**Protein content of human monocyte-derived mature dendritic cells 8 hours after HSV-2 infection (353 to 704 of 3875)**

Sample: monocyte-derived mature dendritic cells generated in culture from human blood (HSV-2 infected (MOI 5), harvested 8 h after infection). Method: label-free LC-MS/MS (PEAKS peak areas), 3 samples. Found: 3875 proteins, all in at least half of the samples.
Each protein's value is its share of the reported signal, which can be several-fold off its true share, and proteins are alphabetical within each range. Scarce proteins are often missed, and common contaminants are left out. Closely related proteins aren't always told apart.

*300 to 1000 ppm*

| gene | organism |
| --- | --- |
| ACTN4 | Homo sapiens |
| ACTR1A | Homo sapiens |
| ADPGK | Homo sapiens |
| AHCY | Homo sapiens |
| AIFM1 | Homo sapiens |
| AK2 | Homo sapiens |
| AKR1A1 | Homo sapiens |
| AKR1B1 | Homo sapiens |
| ANP32B | Homo sapiens |
| AP3B1 | Homo sapiens |
| APEX1 | Homo sapiens |
| APMAP | Homo sapiens |
| APRT | Homo sapiens |
| ARF4 | Homo sapiens |
| ARHGAP1 | Homo sapiens |
| ARHGAP25 | Homo sapiens |
| ARHGEF2 | Homo sapiens |
| ATL3 | Homo sapiens |
| ATOX1 | Homo sapiens |
| ATP1A1 | Homo sapiens |
| ATP2A3 | Homo sapiens |
| ATP5F1C | Homo sapiens |
| ATP5PB | Homo sapiens |
| ATP6V1G1 | Homo sapiens |
| BID | Homo sapiens |
| BSG | Homo sapiens |
| CACYBP | Homo sapiens |
| CCT4 | Homo sapiens |
| CCT5 | Homo sapiens |
| CCT7 | Homo sapiens |
| CD1B | Homo sapiens |
| CD40 | Homo sapiens |
| CD59 | Homo sapiens |
| CD9 | Homo sapiens |
| CHMP4B | Homo sapiens |
| CLIC2 | Homo sapiens |
| CLIC4 | Homo sapiens |
| CNPY3 | Homo sapiens |
| COPA | Homo sapiens |
| COPB1 | Homo sapiens |
| COPB2 | Homo sapiens |
| COPE | Homo sapiens |
| COPG1 | Homo sapiens |
| COX7A2 | Homo sapiens |
| CRABP2 | Homo sapiens |
| CTSZ | Homo sapiens |
| CYRIA | Homo sapiens |
| DDOST | Homo sapiens |
| DDT | Homo sapiens |
| DECR1 | Homo sapiens |
| DHX9 | Homo sapiens |
| DYNC1H1 | Homo sapiens |
| ECHS1 | Homo sapiens |
| EHD4 | Homo sapiens |
| EPRS1 | Homo sapiens |
| ERO1A | Homo sapiens |
| ERP44 | Homo sapiens |
| ESD | Homo sapiens |
| ESYT1 | Homo sapiens |
| ETHE1 | Homo sapiens |
| EWSR1 | Homo sapiens |
| EZR | Homo sapiens |
| FKBP5 | Homo sapiens |
| FLII | Homo sapiens |
| FNBP1 | Homo sapiens |
| FUS | Homo sapiens |
| FYCO1 | Homo sapiens |
| GALM | Homo sapiens |
| GDI1 | Homo sapiens |
| GLS | Homo sapiens |
| GOT2 | Homo sapiens |
| GSPT1 | Homo sapiens |
| H2AZ1 | Homo sapiens |
| H6PD | Homo sapiens |
| HDGF | Homo sapiens |
| HINT1 | Homo sapiens |
| HK3 | Homo sapiens |
| HLA-DPB1 | Homo sapiens |
| HLA-DQA1 | Homo sapiens |
| HLA-DQB1 | Homo sapiens |
| HMGB2 | Homo sapiens |
| HNRNPA0 | Homo sapiens |
| HNRNPDL | Homo sapiens |
| HNRNPF | Homo sapiens |
| HNRNPH1 | Homo sapiens |
| HNRNPR | Homo sapiens |
| HNRNPUL2 | Homo sapiens |
| HSPA4 | Homo sapiens |
| HSPE1 | Homo sapiens |
| HSPH1 | Homo sapiens |
| IL1RN | Homo sapiens |
| ILF2 | Homo sapiens |
| ITGAM | Homo sapiens |
| ITGAX | Homo sapiens |
| KCTD12 | Homo sapiens |
| KHSRP | Homo sapiens |
| LACTB | Homo sapiens |
| LGALS9 | Homo sapiens |
| LMAN1 | Homo sapiens |
| LMAN2 | Homo sapiens |
| LPXN | Homo sapiens |
| LRRC59 | Homo sapiens |
| LRRFIP1 | Homo sapiens |
| MACROH2A1 | Homo sapiens |
| MAN2B1 | Homo sapiens |
| MAP2K1 | Homo sapiens |
| MAPK1 | Homo sapiens |
| MAPRE1 | Homo sapiens |
| MARCKSL1 | Homo sapiens |
| MAT2A | Homo sapiens |
| MGLL | Homo sapiens |
| MT-CO2 | Homo sapiens |
| MYDGF | Homo sapiens |
| MYO1G | Homo sapiens |
| NAGK | Homo sapiens |
| NANS | Homo sapiens |
| NAPA | Homo sapiens |
| NARS1 | Homo sapiens |
| NCCRP1 | Homo sapiens |
| NEC2 | Human herpesvirus 1 |
| NECAP2 | Homo sapiens |
| NME1-NME2 | Homo sapiens |
| NONO | Homo sapiens |
| NSF | Homo sapiens |
| OTUB1 | Homo sapiens |
| PABPC1 | Homo sapiens |
| PAFAH1B1 | Homo sapiens |
| PAFAH1B2 | Homo sapiens |
| PAK2 | Homo sapiens |
| PDHB | Homo sapiens |
| PGLS | Homo sapiens |
| PGM2 | Homo sapiens |
| PLEC | Homo sapiens |
| PNP | Homo sapiens |
| PPA1 | Homo sapiens |
| PPP1CB | Homo sapiens |
| PSMA1 | Homo sapiens |
| PSMA3 | Homo sapiens |
| PSMA7 | Homo sapiens |
| PSMB3 | Homo sapiens |
| PSMB4 | Homo sapiens |
| PSMB8 | Homo sapiens |
| PTPN1 | Homo sapiens |
| PYCARD | Homo sapiens |
| RAB14 | Homo sapiens |
| RAB1A | Homo sapiens |
| RAD23B | Homo sapiens |
| RAP1B | Homo sapiens |
| RBM3 | Homo sapiens |
| REEP5 | Homo sapiens |
| REL | Homo sapiens |
| RFTN1 | Homo sapiens |
| RHOA | Homo sapiens |
| RNPEP | Homo sapiens |
| RPL10 | Homo sapiens |
| RPL11 | Homo sapiens |
| RPL12 | Homo sapiens |
| RPL14 | Homo sapiens |
| RPL24 | Homo sapiens |
| RPL27A | Homo sapiens |
| RPL4 | Homo sapiens |
| RPL5 | Homo sapiens |
| RPL6 | Homo sapiens |
| RPL7A | Homo sapiens |
| RPS11 | Homo sapiens |
| RPS12 | Homo sapiens |
| RPS13 | Homo sapiens |
| RPS14 | Homo sapiens |
| RPS16 | Homo sapiens |
| RPS18 | Homo sapiens |
| RPS20 | Homo sapiens |
| RPS24 | Homo sapiens |
| RPS25 | Homo sapiens |
| RPS28 | Homo sapiens |
| RPS3A | Homo sapiens |
| RPS4X | Homo sapiens |
| RPS5 | Homo sapiens |
| RPS9 | Homo sapiens |
| S100A6 | Homo sapiens |
| SAMSN1 | Homo sapiens |
| SCP2 | Homo sapiens |
| SDHA | Homo sapiens |
| SEC22B | Homo sapiens |
| SEPTIN2 | Homo sapiens |
| SERPINB6 | Homo sapiens |
| SLC25A6 | Homo sapiens |
| SNRPD3 | Homo sapiens |
| SRSF1 | Homo sapiens |
| SRSF7 | Homo sapiens |
| SSBP1 | Homo sapiens |
| STK4 | Homo sapiens |
| STXBP2 | Homo sapiens |
| SUMO3 | Homo sapiens |
| SYNGR2 | Homo sapiens |
| TBXAS1 | Homo sapiens |
| TCP1 | Homo sapiens |
| TK | Human herpesvirus 1 |
| TMED10 | Homo sapiens |
| TPT1 | Homo sapiens |
| TRIP10 | Homo sapiens |
| TXNDC17 | Homo sapiens |
| UBE2N | Homo sapiens |
| UL48 | Human herpesvirus 1 |
| UQCRC1 | Homo sapiens |
| UQCRC2 | Homo sapiens |
| VAPA | Homo sapiens |
| VPS29 | Homo sapiens |
| VPS35 | Homo sapiens |
| XRCC5 | Homo sapiens |
| XRCC6 | Homo sapiens |

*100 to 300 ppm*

| gene | matched species |
| --- | --- |
| ACOT9 | Homo sapiens |
| ADH5 | Homo sapiens |
| ADK | Homo sapiens |
| AIMP1 | Homo sapiens |
| ALCAM | Homo sapiens |
| ALOX15B | Homo sapiens |
| ALYREF | Homo sapiens |
| AP1B1 | Homo sapiens |
| APEH | Homo sapiens |
| ARCN1 | Homo sapiens |
| ARRB1 | Homo sapiens |
| ATG3 | Homo sapiens |
| ATP2A2 | Homo sapiens |
| ATP5F1D | Homo sapiens |
| ATP5ME | Homo sapiens |
| ATP5MG | Homo sapiens |
| ATP6V0D1 | Homo sapiens |
| ATP6V1H | Homo sapiens |
| BANF1 | Homo sapiens |
| CAND1 | Homo sapiens |
| CAPN2 | Homo sapiens |
| CBR1 | Homo sapiens |
| CD86 | Homo sapiens |
| CDA | Homo sapiens |
| COX5A | Homo sapiens |
| DARS1 | Homo sapiens |
| DCTN2 | Homo sapiens |
| DDX17 | Homo sapiens |
| DHRS7 | Homo sapiens |
| DNM2 | Homo sapiens |
| DPP3 | Homo sapiens |
| DYNC1I2 | Homo sapiens |
| DYNLRB1 | Homo sapiens |
| EFHD2 | Homo sapiens |
| EIF2S1 | Homo sapiens |
| EIF3I | Homo sapiens |
| EIF4E | Homo sapiens |
| EIF4G1 | Homo sapiens |
| EIF6 | Homo sapiens |
| ELOB | Homo sapiens |
| ELOC | Homo sapiens |
| ERAP1 | Homo sapiens |
| ERH | Homo sapiens |
| ETFB | Homo sapiens |
| F11R | Homo sapiens |
| FKBP2 | Homo sapiens |
| GARS1 | Homo sapiens |
| GFPT1 | Homo sapiens |
| GNA13 | Homo sapiens |
| GNG5 | Homo sapiens |
| H1-5 | Homo sapiens |
| HM13 | Homo sapiens |
| HMGA1 | Homo sapiens |
| HSD17B10 | Homo sapiens |
| HSD17B12 | Homo sapiens |
| IRF4 | Homo sapiens |
| KARS1 | Homo sapiens |
| KIF5B | Homo sapiens |
| LAMTOR1 | Homo sapiens |
| LAMTOR3 | Homo sapiens |
| LOC102724023 | Homo sapiens |
| MBOAT7 | Homo sapiens |
| ME2 | Homo sapiens |
| METTL7A | Homo sapiens |
| MGST1 | Homo sapiens |
| MPO | Homo sapiens |
| MREG | Homo sapiens |
| MTHFD2 | Homo sapiens |
| MYO1F | Homo sapiens |
| NCEH1 | Homo sapiens |
| NFKB2 | Homo sapiens |
| NIBAN2 | Homo sapiens |
| NPEPPS | Homo sapiens |
| OGDH | Homo sapiens |
| PA2G4 | Homo sapiens |
| PACSIN2 | Homo sapiens |
| PCMT1 | Homo sapiens |
| PDCD6IP | Homo sapiens |
| PHPT1 | Homo sapiens |
| PI4K2A | Homo sapiens |
| PITPNB | Homo sapiens |
| PPP1R7 | Homo sapiens |
| PPP2CA | Homo sapiens |
| PREP | Homo sapiens |
| PRMT1 | Homo sapiens |
| PSAT1 | Homo sapiens |
| PSMB2 | Homo sapiens |
| PSMC2 | Homo sapiens |
| PSMD2 | Homo sapiens |
| PTPRC | Homo sapiens |
| PTPRE | Homo sapiens |
| RAB2A | Homo sapiens |
| RAB5A | Homo sapiens |
| RALY | Homo sapiens |
| RANBP1 | Homo sapiens |
| RAP1A | Homo sapiens |
| RPL18A | Homo sapiens |
| RPL27 | Homo sapiens |
| RPL29 | Homo sapiens |
| RPL30 | Homo sapiens |
| RPL32 | Homo sapiens |
| RPL35 | Homo sapiens |
| RPL36 | Homo sapiens |
| RPL38 | Homo sapiens |
| RPL8 | Homo sapiens |
| RPLP0 | Homo sapiens |
| RPS10 | Homo sapiens |
| RPS26 | Homo sapiens |
| RSU1 | Homo sapiens |
| SCCPDH | Homo sapiens |
| SEC24D | Homo sapiens |
| SEPTIN6 | Homo sapiens |
| SEPTIN9 | Homo sapiens |
| SERBP1 | Homo sapiens |
| SIRPA | Homo sapiens |
| SLC25A24 | Homo sapiens |
| SLC27A3 | Homo sapiens |
| SNRPB | Homo sapiens |
| SNRPD2 | Homo sapiens |
| SNX2 | Homo sapiens |
| SPCS1 | Homo sapiens |
| SRI | Homo sapiens |
| SRSF2 | Homo sapiens |
| SSB | Homo sapiens |
| SSR1 | Homo sapiens |
| STX7 | Homo sapiens |
| TAPBP | Homo sapiens |
| TBC1D13 | Homo sapiens |
| TBCA | Homo sapiens |
| TIGAR | Homo sapiens |
| TM9SF3 | Homo sapiens |
| TMEM43 | Homo sapiens |
| TMPO | Homo sapiens |
| TMX1 | Homo sapiens |
| TRIM28 | Homo sapiens |
| TXNDC5 | Homo sapiens |
| UGGT1 | Homo sapiens |
| UL37 | Human herpesvirus 1 |
| UQCRH | Homo sapiens |
| USO1 | Homo sapiens |
| VPS26A | Homo sapiens |
| WIPF1 | Homo sapiens |